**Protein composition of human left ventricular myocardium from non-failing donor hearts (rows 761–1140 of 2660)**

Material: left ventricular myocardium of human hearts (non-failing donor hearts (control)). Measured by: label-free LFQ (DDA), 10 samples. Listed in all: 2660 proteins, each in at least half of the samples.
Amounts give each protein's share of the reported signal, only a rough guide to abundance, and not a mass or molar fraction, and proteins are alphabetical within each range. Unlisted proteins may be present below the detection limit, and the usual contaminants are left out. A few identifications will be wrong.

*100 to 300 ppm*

- ACTR1B
- APMAP
- APRT
- ASS1
- ATIC
- C5
- CCT3
- CLGN
- COL6A1
- COMT
- DAG1
- DCN
- DNAJC11
- ECHDC1
- EPRS1
- ERP44
- F9
- FN3K
- GET3
- HBD
- HSD17B12
- IDH1
- IGKV4-1
- ITIH1
- KIDINS220
- MFAP4
- NLRX1
- PDK1
- PDK2
- PEPD
- PMPCB
- PSMB7
- PSMD12
- PSME1
- PTGR1
- RAC1/RAC3
- RANGAP1
- S100A8
- SBDS
- SCARB2
- SCO1
- SDHC
- SH3BGRL3
- SIAE
- TMEM205
- TMEM43
- TOM1L2
- TXNDC5
- VLDLR
- VTN
- XRCC6

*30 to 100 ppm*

- AARS1
- ABAT
- ABHD14B
- ACACB
- ACAD8
- ACOT11
- ACP1
- ACSF2
- ACSL3
- ACSS3
- ACTN4
- ACTR2
- ADPRS
- AKR1C1
- ALDH1B1
- ALDH3A2
- AMBP
- ANK3
- ANXA4
- AP2M1
- APEH
- APEX1
- APOB
- APOD
- APPL1
- ARL3
- ARL8B
- ARMT1
- ARPC2
- ARPC4
- ASMTL
- ATP2B4
- ATP5IF1
- ATP5PF
- ATP6V1A
- ATPAF1
- ATPAF2
- B2M
- BCAM
- BCKDHA
- BCS1L
- BLVRA
- BPNT1
- CACNA2D1
- CACYBP
- CAMK2B
- CAND1
- CAVIN2
- CBR1
- CCT8
- CDC37
- CES1
- CLU
- CLYBL
- CMPK1
- CMYA5
- COASY
- COL6A2
- COPB1
- COPG1
- COPS2
- COPS3
- COPS5
- COPS6
- COQ10A
- COX6A1
- COX6A2
- CPPED1
- CSE1L
- CTNNA3
- CTSZ
- CTTN
- CUL4A
- CUL5
- CYB5A
- DARS2
- DBI
- DCTN2
- DDAH1
- DDB1
- DDX39B
- DES
- DHRS4
- DMAC1
- DMD
- DNAJA2
- DNPEP
- DNPH1
- DPYSL3
- DYNC1LI1
- DYNLT1
- DYNLT3
- ECHDC2
- EHD3
- EIF2S1
- EIF5
- ELOB
- ELOC
- EMC1
- EML2
- EPHX2
- ERP29
- ESYT1
- F2
- FAF2
- FAH
- FARSA
- FARSB
- FBLN1
- FECH
- GAA
- GALK1
- GART
- GJA1
- GLOD4
- GLRX
- GLRX5
- GNA11
- GNAS
- GNPDA1
- GPC1
- GPX1
- GPX3
- HARS1
- HARS2
- HDGF
- HDHD5
- HEBP1
- HEXB
- HHATL
- HLA-A
- HLA-DRA
- HMGCL
- HMGCS2
- HNRNPA1/HNRNPA1L2/HNRNPA1L3
- HNRNPD
- HSPA2
- HSPG2
- HUWE1
- HYOU1
- IDE
- IGHV3-7/IGHV3-48/IGHV3-11/…
- IGKV3-11/IGKV3D-11
- IPO5
- IPO7
- IQGAP1
- ITGA6
- ITGB1BP2
- KARS1
- KLHL41
- LACTB
- LAMA4
- LAMP1
- LAMTOR1
- LAMTOR3
- LARS1
- LGALS3
- LHPP
- LIMS1
- LMAN2
- LNPEP
- LPL
- LRRC47
- LYPLAL1
- MAN2C1
- MAP2K2
- MAP3K20
- MAPK1
- MAPRE2
- MAT2A
- MCCC1
- MECR
- MFF
- MLEC
- MLIP
- MRPS22
- MRPS35
- MSRA
- MTARC2
- MTOR
- MYH1
- MYL6
- MYLK3
- MYPN
- NACA
- NAE1
- NANS
- NAPA
- NAPRT
- NCL
- NCLN
- NDUFA1
- NDUFA7
- NDUFAF3
- NDUFAF5
- NDUFAF6
- NDUFB6
- NEBL
- NES
- NFS1
- NIPSNAP1
- NPLOC4
- NQO2
- NUBPL
- NUDT2
- OPLAH
- OXSM
- PABPC4
- PAICS
- PAK2
- PALLD
- PCBD1
- PCYT2
- PDE1C
- PDE3A
- PDIA4
- PDPR
- PEA15
- PGD
- PGM2
- PGP
- PICALM
- PLCL1
- PLEC
- PLIN3
- PLS3
- PLTP
- PNPLA6
- POLDIP2
- POPDC1
- PPIB
- PRDX4
- PRELP
- PREPL
- PRKAA2
- PRKAR2B
- PRKDC
- PRUNE1
- PSMA1
- PSMA3
- PSMB5
- PSMC1
- PSMC2
- PSMC3
- PSMD2
- PSMD3
- PSMD6
- PTGDS
- PTGES3
- PTGFRN
- PTPA
- PTPRM
- PURA
- RAB18
- RAB5B
- RAB5C
- RANBP1
- RBBP7
- RDH13
- RDH14
- RDX
- RIDA
- RMDN1
- RNPEP
- RO60
- ROMO1
- RPLP1
- RRAS2
- RTCA
- RTCB
- RTN4
- RTN4IP1
- S100A4
- S100A9
- SARS1
- SCFD1
- SCRN2
- SDHD
- SEC22B
- SERPINB1
- SERPINF1
- SFXN1
- SIRT5
- SLC16A1
- SLC27A6
- SLC30A9
- SLK
- SMYD2
- SORD
- SPG7
- SRPRB
- SSBP1
- STAT3
- STBD1
- STIP1
- STOM
- SYNE1
- SYNPO2L
- TAGLN
- TAGLN2
- TCP1
- TFG
- TLN2
- TMED10
- TMEM109
- TMEM11
- TNPO1
- TNS1
- TOLLIP
- TOMM22
- TOMM40
- TPM4
- TSFM
- TSPO
- TXN2
- UBA3
- UBE2V1/UBE2V2
- UBR3
- UBXN4
- USO1
- VAMP2
- VAT1
- VBP1
- VPS29
- VPS35
- XIRP1
- XRCC5
- YARS1
- YWHAH